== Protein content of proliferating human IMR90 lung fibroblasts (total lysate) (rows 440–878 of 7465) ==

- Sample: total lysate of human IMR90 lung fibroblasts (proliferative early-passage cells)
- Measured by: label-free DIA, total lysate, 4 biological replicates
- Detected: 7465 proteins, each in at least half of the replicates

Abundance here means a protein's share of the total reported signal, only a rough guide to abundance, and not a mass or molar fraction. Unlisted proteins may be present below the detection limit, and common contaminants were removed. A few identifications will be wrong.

Gene name,Description,Abundance (%)
PSME1,Proteasome activator complex subunit 1,0.046
RPL22,Large ribosomal subunit protein eL22,0.045
PAICS,Bifunctional phosphoribosylaminoimidazole carboxylase/phosphoribosylaminoimidazole succinocarboxamide synthetase,0.045
S100A10,Protein S100-A10,0.045
FARSB,Phenylalanine--tRNA ligase beta subunit,0.045
PRMT1,Protein arginine N-methyltransferase 1,0.045
YIPF4,Protein YIPF4,0.045
ARL3,ADP-ribosylation factor-like protein 3,0.045
UGDH,UDP-glucose 6-dehydrogenase,0.045
AKR7A2,Aflatoxin B1 aldehyde reductase member 2,0.045
ILK,Scaffold protein ILK,0.045
TIMP3,Metalloproteinase inhibitor 3,0.045
DDAH2,Putative hydrolase DDAH2,0.045
EFHD2,EF-hand domain-containing protein D2,0.045
CPNE1,Copine-1,0.045
ATIC,Bifunctional purine biosynthesis protein ATIC,0.045
BUB3,Mitotic checkpoint protein BUB3,0.045
SFPQ,"Splicing factor, proline- and glutamine-rich",0.045
PSMB1,Proteasome subunit beta type-1,0.045
EIF4A3,Eukaryotic initiation factor 4A-III,0.045
PRDX2,Peroxiredoxin-2,0.044
PSMD13,26S proteasome non-ATPase regulatory subunit 13,0.044
GFPT1,Glutamine--fructose-6-phosphate aminotransferase [isomerizing] 1,0.044
SF3B6,Splicing factor 3B subunit 6,0.044
SFXN1,Sideroflexin-1,0.044
ARPC1A,Actin-related protein 2/3 complex subunit 1A,0.044
RAB2A,Ras-related protein Rab-2A,0.044
CARHSP1,Calcium-regulated heat-stable protein 1,0.044
RPN2,Dolichyl-diphosphooligosaccharide--protein glycosyltransferase subunit 2,0.044
EIF3G,Eukaryotic translation initiation factor 3 subunit G,0.044
TUFM,"Elongation factor Tu, mitochondrial",0.044
PDLIM7,PDZ and LIM domain protein 7,0.044
ACLY,ATP-citrate synthase,0.044
UQCRFS1,"Cytochrome b-c1 complex subunit Rieske, mitochondrial",0.044
PPP3CA,Protein phosphatase 3 catalytic subunit alpha,0.044
SNRPE,Small nuclear ribonucleoprotein E,0.044
VAT1,Synaptic vesicle membrane protein VAT-1 homolog,0.044
PSMC3,26S proteasome regulatory subunit 6A,0.044
SLC38A2,Sodium-coupled neutral amino acid symporter 2,0.043
RPS27L,Ribosomal protein eS27-like,0.043
PDIA4,Protein disulfide-isomerase A4,0.043
GARS1,Glycine--tRNA ligase,0.043
VAPB,Vesicle-associated membrane protein-associated protein B/C,0.043
NIBAN2,Protein Niban 2,0.043
STRAP,Serine-threonine kinase receptor-associated protein,0.043
HACD3,Very-long-chain (3R)-3-hydroxyacyl-CoA dehydratase 3,0.043
MCTS1,Malignant T-cell-amplified sequence 1,0.043
HMGB1,High mobility group protein B1,0.043
NANS,N-acetylneuraminate-9-phosphate synthase,0.043
RAB1A,Ras-related protein Rab-1A,0.043
NDUFA4,Cytochrome c oxidase subunit NDUFA4,0.043
ADH5,Alcohol dehydrogenase class-3,0.043
ALYREF,Aly/REF export factor,0.043
GLO1,Lactoylglutathione lyase,0.043
ALDH9A1,4-trimethylaminobutyraldehyde dehydrogenase,0.043
SEPTIN9,Septin-9,0.043
PSMB7,Proteasome subunit beta type-7,0.043
RBM3,RNA-binding protein 3,0.043
CNN3,Calponin-3,0.043
IKBIP,Inhibitor of nuclear factor kappa-B kinase-interacting protein,0.043
SRSF9,Serine/arginine-rich splicing factor 9,0.043
ANXA4,Annexin A4,0.042
PPIF,"Peptidyl-prolyl cis-trans isomerase F, mitochondrial",0.042
ATP5PB,"ATP synthase peripheral stalk subunit b, mitochondrial",0.042
BSG,Basigin,0.042
KDELR1,ER lumen protein-retaining receptor 1,0.042
ECI1,"Enoyl-CoA delta isomerase 1, mitochondrial",0.042
FTL,Ferritin light chain,0.042
CAPNS1,Calpain small subunit 1,0.042
HNRNPL,Heterogeneous nuclear ribonucleoprotein L,0.042
IGF2BP1,Insulin-like growth factor 2 mRNA-binding protein 1,0.042
RHEB,GTP-binding protein Rheb,0.042
ITGA2,Integrin alpha-2,0.042
SLC25A1,"Tricarboxylate transport protein, mitochondrial",0.042
CPNE3,Copine-3,0.042
HNRNPC,Heterogeneous nuclear ribonucleoproteins C1/C2,0.042
RPS17,Small ribosomal subunit protein eS17,0.042
SIGMAR1,Sigma non-opioid intracellular receptor 1,0.042
RPL11,Large ribosomal subunit protein uL5,0.042
EEF1E1,Eukaryotic translation elongation factor 1 epsilon-1,0.042
CHMP1B,Charged multivesicular body protein 1b,0.042
UGCG,Ceramide glucosyltransferase,0.042
ARPC5L,Actin-related protein 2/3 complex subunit 5-like protein,0.042
DCTN3,Dynactin subunit 3,0.042
SFXN3,Sideroflexin-3,0.042
COPB2,Coatomer subunit beta',0.042
KRTCAP2,Dolichyl-diphosphooligosaccharide--protein glycosyltransferase subunit KCP2,0.041
CNIH4,Protein cornichon homolog 4,0.041
PRPF19,Pre-mRNA-processing factor 19,0.041
CSDE1,Cold shock domain-containing protein E1,0.041
LRRC59,Leucine-rich repeat-containing protein 59,0.041
NCL,Nucleolin,0.041
CDC42,Cell division control protein 42 homolog,0.041
CNN2,Calponin-2,0.041
RAB6A,Ras-related protein Rab-6A,0.041
ARCN1,Coatomer subunit delta,0.041
NHP2,H/ACA ribonucleoprotein complex subunit 2,0.041
PRDX5,"Peroxiredoxin-5, mitochondrial",0.041
KARS1,Lysine--tRNA ligase,0.041
SNRPD3,Small nuclear ribonucleoprotein Sm D3,0.041
TPD52L2,Tumor protein D54,0.041
TMED10,Transmembrane emp24 domain-containing protein 10,0.041
CALR,Calreticulin,0.04
HK1,Hexokinase-1,0.04
NDUFS5,NADH dehydrogenase [ubiquinone] iron-sulfur protein 5,0.04
DPYSL2,Dihydropyrimidinase-related protein 2,0.04
DSTN,Destrin,0.04
AIMP2,Aminoacyl tRNA synthase complex-interacting multifunctional protein 2,0.04
PUF60,Poly(U)-binding-splicing factor PUF60,0.04
TRIM28,Transcription intermediary factor 1-beta,0.04
PDCD6IP,Programmed cell death 6-interacting protein,0.04
PSMA4,Proteasome subunit alpha type-4,0.04
ENG,Endoglin,0.04
CBR1,Carbonyl reductase [NADPH] 1,0.04
PDLIM4,PDZ and LIM domain protein 4,0.04
FZD7,Frizzled-7,0.04
SND1,Staphylococcal nuclease domain-containing protein 1,0.04
DHRS4,Dehydrogenase/reductase SDR family member 4,0.04
TPM1,Tropomyosin alpha-1 chain,0.04
HINT1,Adenosine 5'-monophosphoramidase HINT1,0.04
FADS2,Acyl-CoA 6-desaturase,0.04
ATP1A1,Sodium/potassium-transporting ATPase subunit alpha-1,0.04
DCTN5,Dynactin subunit 5,0.04
DNAH8,Dynein axonemal heavy chain 8,0.04
UBE2N,Ubiquitin-conjugating enzyme E2 N,0.04
AP2S1,AP-2 complex subunit sigma,0.039
ARHGAP1,Rho GTPase-activating protein 1,0.039
PRPS1,ribose-phosphate diphosphokinase,0.039
GDI2,Rab GDP dissociation inhibitor beta,0.039
COL6A2,Collagen alpha-2(VI) chain,0.039
CAVIN3,Caveolae-associated protein 3,0.039
CDKN1A,Cyclin-dependent kinase inhibitor 1,0.039
BAG2,BAG family molecular chaperone regulator 2,0.039
ALDH18A1,Delta-1-pyrroline-5-carboxylate synthase,0.039
TARDBP,TAR DNA-binding protein 43,0.039
IER3IP1,Immediate early response 3-interacting protein 1,0.039
PEA15,Astrocytic phosphoprotein PEA-15,0.039
AKR1B1,Aldo-keto reductase family 1 member B1,0.039
PSMD14,26S proteasome non-ATPase regulatory subunit 14,0.039
NDUFS7,"NADH dehydrogenase [ubiquinone] iron-sulfur protein 7, mitochondrial",0.039
XRCC6,X-ray repair cross-complementing protein 6,0.039
HINT2,Adenosine 5'-monophosphoramidase HINT2,0.039
EIF4H,Eukaryotic translation initiation factor 4H,0.039
PSMD8,26S proteasome non-ATPase regulatory subunit 8,0.039
ILF2,Interleukin enhancer-binding factor 2,0.039
GLG1,Golgi apparatus protein 1,0.038
ATP5PO,"ATP synthase peripheral stalk subunit OSCP, mitochondrial",0.038
TBCB,Tubulin-folding cofactor B,0.038
SUMO2,Small ubiquitin-related modifier 2,0.038
CSNK2B,Casein kinase II subunit beta,0.038
TMEM33,Transmembrane protein 33,0.038
KPNA2,Importin subunit alpha-1,0.038
CFL2,Cofilin-2,0.038
PSMB2,Proteasome subunit beta type-2,0.038
H3BN98,40S ribosomal protein S15a,0.038
RANBP1,Ran-specific GTPase-activating protein,0.038
RBMS2,"RNA-binding motif, single-stranded-interacting protein 2",0.038
PFDN2,Prefoldin subunit 2,0.038
NPEPPS,Puromycin-sensitive aminopeptidase,0.038
PSPH,Phosphoserine phosphatase,0.038
TIMM50,Mitochondrial import inner membrane translocase subunit TIM50,0.038
ILF3,Interleukin enhancer-binding factor 3,0.038
PRKAR1A,cAMP-dependent protein kinase type I-alpha regulatory subunit,0.037
EIF3J,Eukaryotic translation initiation factor 3 subunit J,0.037
HGFAC,Hepatocyte growth factor activator serine protease,0.037
DYNC1H1,Cytoplasmic dynein 1 heavy chain 1,0.037
ELOB,Elongin-B,0.037
TARS1,"Threonine--tRNA ligase 1, cytoplasmic",0.037
PGK1,Phosphoglycerate kinase 1,0.037
YKT6,Synaptobrevin homolog YKT6,0.037
NCEH1,Neutral cholesterol ester hydrolase 1,0.037
PHGDH,D-3-phosphoglycerate dehydrogenase,0.037
QARS1,Glutamine--tRNA ligase,0.037
COPS6,COP9 signalosome complex subunit 6,0.037
RANGAP1,Ran GTPase-activating protein 1,0.037
TMED2,Transmembrane emp24 domain-containing protein 2,0.037
RAC2,Ras-related C3 botulinum toxin substrate 2,0.037
MCM7,DNA replication licensing factor MCM7,0.037
SAR1A,Small COPII coat GTPase SAR1A,0.037
PSMC1,26S proteasome regulatory subunit 4,0.037
SLC25A4,ADP/ATP translocase 1,0.037
TRNAU1AP,tRNA selenocysteine 1-associated protein 1,0.037
RBM14,RNA-binding protein 14,0.037
NAXE,NAD(P)H-hydrate epimerase,0.037
PSMD5,26S proteasome non-ATPase regulatory subunit 5,0.037
MYOF,Myoferlin,0.037
CSPG4,Chondroitin sulfate proteoglycan 4,0.037
ATP5F1C,"ATP synthase F(1) complex subunit gamma, mitochondrial",0.037
PLD3,5'-3' exonuclease PLD3,0.037
HYOU1,Hypoxia up-regulated protein 1,0.037
BTF3,Transcription factor BTF3,0.036
HEBP2,Heme-binding protein 2,0.036
CDC37,Hsp90 co-chaperone Cdc37,0.036
PACSIN2,Protein kinase C and casein kinase substrate in neurons protein 2,0.036
MMP14,Matrix metalloproteinase-14,0.036
HSD17B12,Very-long-chain 3-oxoacyl-CoA reductase,0.036
S100A13,Protein S100-A13,0.036
MAT2A,S-adenosylmethionine synthase isoform type-2,0.036
FKBP11,Peptidyl-prolyl cis-trans isomerase FKBP11,0.036
ESYT1,Extended synaptotagmin-1,0.036
IQGAP1,Ras GTPase-activating-like protein IQGAP1,0.036
VASP,Vasodilator-stimulated phosphoprotein,0.036
ELAVL1,ELAV-like protein 1,0.036
LUC7L2,Putative RNA-binding protein Luc7-like 2,0.036
DBN1,Drebrin,0.036
COPA,Coatomer subunit alpha,0.036
LMAN1,Protein ERGIC-53,0.036
PSMC5,26S proteasome regulatory subunit 8,0.036
MCM6,DNA replication licensing factor MCM6,0.036
XPO1,Exportin-1,0.036
A0A1W2PNV4,Actin-related protein 2/3 complex subunit 1A,0.036
NR2F2,COUP transcription factor 2,0.036
ALCAM,CD166 antigen,0.036
RAB5A,Ras-related protein Rab-5A,0.036
SNRPB2,U2 small nuclear ribonucleoprotein B'',0.036
RARS1,"Arginine--tRNA ligase, cytoplasmic",0.035
RAB18,Ras-related protein Rab-18,0.035
TMCO1,Calcium load-activated calcium channel,0.035
PSME2,Proteasome activator complex subunit 2,0.035
TM9SF2,Transmembrane 9 superfamily member 2,0.035
TMEM109,Voltage-gated monoatomic cation channel TMEM109,0.035
PGRMC1,Membrane-associated progesterone receptor component 1,0.035
PSMA1,Proteasome subunit alpha type-1,0.035
RAP1A,Ras-related protein Rap-1A,0.035
TECR,Very-long-chain enoyl-CoA reductase,0.035
FLNB,Filamin-B,0.035
EIF3L,Eukaryotic translation initiation factor 3 subunit L,0.035
PARK7,Parkinson disease protein 7,0.035
MYH15,Myosin-15,0.035
CRYZ,Quinone oxidoreductase,0.035
RTCB,RNA-splicing ligase RtcB homolog,0.035
DUT,"Deoxyuridine 5'-triphosphate nucleotidohydrolase, mitochondrial",0.035
CLTA,Clathrin light chain A,0.035
GRB2,Growth factor receptor-bound protein 2,0.035
COPG1,Coatomer subunit gamma-1,0.035
SCAMP3,Secretory carrier-associated membrane protein 3,0.035
PDCD5,Programmed cell death protein 5,0.035
CAND1,Cullin-associated NEDD8-dissociated protein 1,0.035
DYNLRB1,Dynein light chain roadblock-type 1,0.035
LRPPRC,"Leucine-rich PPR motif-containing protein, mitochondrial",0.035
HSPA4,Heat shock 70 kDa protein 4,0.035
DECR1,"2,4-dienoyl-CoA reductase [(3E)-enoyl-CoA-producing], mitochondrial",0.034
PTMS,Parathymosin,0.034
SYNCRIP,Heterogeneous nuclear ribonucleoprotein Q,0.034
HEXB,Beta-hexosaminidase subunit beta,0.034
RAB10,Ras-related protein Rab-10,0.034
RNF114,E3 ubiquitin-protein ligase RNF114,0.034
DDX3X,ATP-dependent RNA helicase DDX3X,0.034
TMEM70,"Transmembrane protein 70, mitochondrial",0.034
CHMP5,Charged multivesicular body protein 5,0.034
VPS29,Vacuolar protein sorting-associated protein 29,0.034
CSRP1,Cysteine and glycine-rich protein 1,0.034
DTYMK,Thymidylate kinase,0.034
BPNT1,"3'(2'),5'-bisphosphate nucleotidase 1",0.034
AP2B1,AP-2 complex subunit beta,0.034
AP3S1,AP-3 complex subunit sigma-1,0.034
MTPN,Myotrophin,0.034
SCARB2,Lysosome membrane protein 2,0.034
CRTAP,Cartilage-associated protein,0.034
ACAT1,"Acetyl-CoA acetyltransferase, mitochondrial",0.034
VDAC3,Non-selective voltage-gated ion channel VDAC3,0.034
PSMD2,26S proteasome non-ATPase regulatory subunit 2,0.034
SYNGR1,Synaptogyrin-1,0.034
SEC23A,Protein transport protein Sec23A,0.034
MFGE8,Lactadherin,0.034
TOP1,DNA topoisomerase 1,0.034
COX5A,"Cytochrome c oxidase subunit 5A, mitochondrial",0.034
JUND,Transcription factor JunD,0.034
IDH2,"Isocitrate dehydrogenase [NADP], mitochondrial",0.034
MARVELD1,MARVEL domain-containing protein 1,0.034
IPO5,Importin-5,0.034
PDLIM2,PDZ and LIM domain protein 2,0.033
MRPL23,Large ribosomal subunit protein uL23m,0.033
MRGPRF,Mas-related G-protein coupled receptor member F,0.033
ELOC,Elongin-C,0.033
ATP6V1E1,V-type proton ATPase subunit E 1,0.033
CZIB,CXXC motif containing zinc binding protein,0.033
SEC31A,Protein transport protein Sec31A,0.033
SEC24D,Protein transport protein Sec24D,0.033
GORASP2,Golgi reassembly-stacking protein 2,0.033
SNX3,Sorting nexin-3,0.033
RTRAF,"RNA transcription, translation and transport factor protein",0.033
VARS1,Valine--tRNA ligase,0.033
COL1A2,Collagen alpha-2(I) chain,0.033
ATP6V1B2,"V-type proton ATPase subunit B, brain isoform",0.033
GSPT1,Eukaryotic peptide chain release factor GTP-binding subunit ERF3A,0.033
ITGA5,Integrin alpha-5,0.033
RUVBL1,RuvB-like 1,0.033
GNAS,Guanine nucleotide-binding protein G(s) subunit alpha isoforms XLas,0.033
ELOVL1,Very long chain fatty acid elongase 1,0.033
AKR1A1,Aldo-keto reductase family 1 member A1,0.033
ARPC2,Actin-related protein 2/3 complex subunit 2,0.033
SCRN1,Secernin-1,0.033
YARS1,"Tyrosine--tRNA ligase, cytoplasmic",0.033
TXNRD1,"Thioredoxin reductase 1, cytoplasmic",0.033
SLC38A5,Sodium-coupled neutral amino acid transporter 5,0.033
SF3A3,Splicing factor 3A subunit 3,0.033
IARS1,"Isoleucine--tRNA ligase, cytoplasmic",0.033
ZCCHC9,Zinc finger CCHC domain-containing protein 9,0.033
IDH1,Isocitrate dehydrogenase [NADP] cytoplasmic,0.033
HLA-A,"HLA class I histocompatibility antigen, A alpha chain",0.033
PYGB,"Glycogen phosphorylase, brain form",0.033
DHRS7,Dehydrogenase/reductase SDR family member 7,0.033
RPS24,Small ribosomal subunit protein eS24,0.032
PRKCSH,Glucosidase 2 subunit beta,0.032
PSMD6,26S proteasome non-ATPase regulatory subunit 6,0.032
RABAC1,Prenylated Rab acceptor protein 1,0.032
SLC30A7,Zinc transporter 7,0.032
CAPRIN1,Caprin-1,0.032
HNRNPU,Heterogeneous nuclear ribonucleoprotein U,0.032
EHD1,EH domain-containing protein 1,0.032
CALD1,Caldesmon,0.032
TRMT112,Multifunctional methyltransferase subunit TRM112-like protein,0.032
IL7R,Interleukin-7 receptor subunit alpha,0.032
RALY,RNA-binding protein Raly,0.032
P3H4,Endoplasmic reticulum protein SC65,0.032
PRKDC,DNA-dependent protein kinase catalytic subunit,0.032
MATR3,Matrin-3,0.032
COX7A2,"Cytochrome c oxidase subunit 7A2, mitochondrial",0.032
DDB1,DNA damage-binding protein 1,0.032
MCM2,DNA replication licensing factor MCM2,0.032
ANXA7,Annexin A7,0.032
RPL27A,Large ribosomal subunit protein uL15,0.032
HSPH1,Heat shock protein 105 kDa,0.032
LPAR1,Lysophosphatidic acid receptor 1,0.032
SRPRB,Signal recognition particle receptor subunit beta,0.032
DCTN2,Dynactin subunit 2,0.032
PSMD12,26S proteasome non-ATPase regulatory subunit 12,0.032
ABCE1,ATP-binding cassette sub-family E member 1,0.032
LAPTM4A,Lysosomal-associated transmembrane protein 4A,0.032
HEBP1,Heme-binding protein 1,0.032
AP1G1,AP-1 complex subunit gamma-1,0.032
HNRNPH1,Heterogeneous nuclear ribonucleoprotein H,0.032
ADSS2,Adenylosuccinate synthetase isozyme 2,0.032
WDR18,WD repeat-containing protein 18,0.032
PSMD9,26S proteasome non-ATPase regulatory subunit 9,0.032
DHX15,ATP-dependent RNA helicase DHX15,0.032
GNB4,Guanine nucleotide-binding protein subunit beta-4,0.032
NUP93,Nuclear pore complex protein Nup93,0.032
RAP1GDS1,Rap1 GTPase-GDP dissociation stimulator 1,0.032
NDUFB3,NADH dehydrogenase [ubiquinone] 1 beta subcomplex subunit 3,0.032
TUBB4B,Tubulin beta-4B chain,0.032
GRHPR,Glyoxylate reductase/hydroxypyruvate reductase,0.032
COX5B,"Cytochrome c oxidase subunit 5B, mitochondrial",0.031
RAD23B,UV excision repair protein RAD23 homolog B,0.031
DEK,Protein DEK,0.031
ACO1,Cytoplasmic aconitate hydratase,0.031
CAPG,Macrophage-capping protein,0.031
ERLIN2,Erlin-2,0.031
AK1,Adenylate kinase isoenzyme 1,0.031
HNRNPA0,Heterogeneous nuclear ribonucleoprotein A0,0.031
PRRC1,Protein PRRC1,0.031
ABHD14B,Putative protein-lysine deacylase ABHD14B,0.031
IGF2BP2,Insulin-like growth factor 2 mRNA-binding protein 2,0.031
CTSA,Lysosomal protective protein,0.031
HSD17B10,3-hydroxyacyl-CoA dehydrogenase type-2,0.031
RPL32,Large ribosomal subunit protein eL32,0.031
FBLIM1,Filamin-binding LIM protein 1,0.031
SLC25A10,Solute carrier family 25 member 10,0.031
DBNL,Drebrin-like protein,0.031
KRT18,"Keratin, type I cytoskeletal 18",0.031
BCL2L1,Bcl-2-like protein 1,0.031
RPL35,Large ribosomal subunit protein uL29,0.031
MAPRE1,Microtubule-associated protein RP/EB family member 1,0.031
NDUFB11,"NADH dehydrogenase [ubiquinone] 1 beta subcomplex subunit 11, mitochondrial",0.031
SLC38A7,Sodium-coupled neutral amino acid transporter 7,0.031
HADHB,"Trifunctional enzyme subunit beta, mitochondrial",0.031
MCM5,DNA replication licensing factor MCM5,0.031
FKBP3,Peptidyl-prolyl cis-trans isomerase FKBP3,0.031
DNASE2,Deoxyribonuclease-2-alpha,0.031
ATP5PD,"ATP synthase peripheral stalk subunit d, mitochondrial",0.031
HM13,Signal peptide peptidase,0.03
MESD,LRP chaperone MESD,0.03
BAX,Apoptosis regulator BAX,0.03
HNRNPAB,Heterogeneous nuclear ribonucleoprotein A/B,0.03
YIF1A,Protein YIF1A,0.03
VTA1,Vacuolar protein sorting-associated protein VTA1 homolog,0.03
JAGN1,Protein jagunal homolog 1,0.03
PPIC,Peptidyl-prolyl cis-trans isomerase C,0.03
SBDS,Ribosome maturation protein SBDS,0.03
CSE1L,Exportin-2,0.03
ECHS1,"Enoyl-CoA hydratase, mitochondrial",0.03
SEC61A1,Protein transport protein Sec61 subunit alpha isoform 1,0.03
PDHB,"Pyruvate dehydrogenase E1 component subunit beta, mitochondrial",0.03
HNRNPD,Heterogeneous nuclear ribonucleoprotein D0,0.03
PDRG1,p53 and DNA damage-regulated protein 1,0.03
CRYAB,Alpha-crystallin B chain,0.03
CAPN2,Calpain-2 catalytic subunit,0.03
RRM1,Ribonucleoside-diphosphate reductase large subunit,0.03
ATP6V1G1,V-type proton ATPase subunit G 1,0.03
HDLBP,Vigilin,0.03
CBX3,Chromobox protein homolog 3,0.03
TMEM43,Transmembrane protein 43,0.03
AHSA1,Activator of 90 kDa heat shock protein ATPase homolog 1,0.03
ETF1,Eukaryotic peptide chain release factor subunit 1,0.03
KAT2A,Histone acetyltransferase KAT2A,0.03
AHNAK,Neuroblast differentiation-associated protein AHNAK,0.03
IDI1,Isopentenyl-diphosphate Delta-isomerase 1,0.03
SYNJ2BP,Synaptojanin-2-binding protein,0.03
LMAN2,Vesicular integral-membrane protein VIP36,0.03
PRRX1,Paired mesoderm homeobox protein 1,0.03
NES,Nestin,0.03
SLC25A5,ADP/ATP translocase 2,0.03
ABRACL,Costars family protein ABRACL,0.03
ZMPSTE24,CAAX prenyl protease 1 homolog,0.03
TGM2,Protein-glutamine gamma-glutamyltransferase 2,0.03
ITGA3,Integrin alpha-3,0.029
GIPC1,PDZ domain-containing protein GIPC1,0.029
EIF4G1,Eukaryotic translation initiation factor 4 gamma 1,0.029
SSR3,Translocon-associated protein subunit gamma,0.029
SPTAN1,"Spectrin alpha chain, non-erythrocytic 1",0.029
SEPTIN7,Septin-7,0.029
PNO1,RNA-binding protein PNO1,0.029
PDLIM1,PDZ and LIM domain protein 1,0.029
IGF2BP3,Insulin-like growth factor 2 mRNA-binding protein 3,0.029
ARPC5,Actin-related protein 2/3 complex subunit 5,0.029
TFG,Protein TFG,0.029
PSMD1,26S proteasome non-ATPase regulatory subunit 1,0.029
TUFT1,Tuftelin,0.029
P4HA1,Prolyl 4-hydroxylase subunit alpha-1,0.029
COL12A1,Collagen alpha-1(XII) chain,0.029
TNPO1,Transportin-1,0.029
SC5D,Lathosterol oxidase,0.029
NACA,"Nascent polypeptide-associated complex subunit alpha, muscle-specific form",0.029
FEN1,Flap endonuclease 1,0.029
SRSF2,Serine/arginine-rich splicing factor 2,0.029
SF3B3,Splicing factor 3B subunit 3,0.029
ACTN2,Alpha-actinin-2,0.029
SMS,Spermine synthase,0.029
VAMP7,Vesicle-associated membrane protein 7,0.029
SLC25A11,Mitochondrial 2-oxoglutarate/malate carrier protein,0.029
PEF1,Peflin,0.029
UCHL3,Ubiquitin carboxyl-terminal hydrolase isozyme L3,0.029
SLC16A2,Monocarboxylate transporter 8,0.029
PLOD3,Multifunctional procollagen lysine hydroxylase and glycosyltransferase LH3,0.029
YIPF5,Protein YIPF5,0.029
GSS,Glutathione synthetase,0.029
SH3BGRL2,SH3 domain-binding glutamic acid-rich-like protein 2,0.029
FKBP9,Peptidyl-prolyl cis-trans isomerase FKBP9,0.029